Trafficking protein particle complex II-specific subunit 130 (TRS130) in Saccharomyces cerevisiae [Q03660]

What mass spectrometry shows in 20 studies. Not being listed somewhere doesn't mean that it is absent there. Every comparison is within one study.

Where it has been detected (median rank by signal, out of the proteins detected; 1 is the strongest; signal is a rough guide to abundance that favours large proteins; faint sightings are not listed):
- cultured cells	no. 2400 of 4000 (17 studies, middle half 1900 to 2500)

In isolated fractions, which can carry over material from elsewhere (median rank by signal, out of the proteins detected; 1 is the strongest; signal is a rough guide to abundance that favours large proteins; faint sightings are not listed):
- cultured cells, chromatin	no. 1300 of 4600 (1 study)

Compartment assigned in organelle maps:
- golgi apparatus	yeast cells
- Golgi apparatus	yeast cells

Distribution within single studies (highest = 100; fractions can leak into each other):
- fractions of cultured cells: carbonate-washed membranes 100, crude membranes 57, ER membranes, Rtn1 immunoisolation 50, whole 27

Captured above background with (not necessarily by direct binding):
- GFP-trap pull-downs from Saccharomyces cerevisiae W303 cells; Mcm4-GFP pull-down vs untagged control, both untreated: 13× (n=4)
- GFP-trap pull-downs from Saccharomyces cerevisiae W303 cells; Mcm4-GFP pull-down vs untagged control, both with MMS: 5.2× (n=3)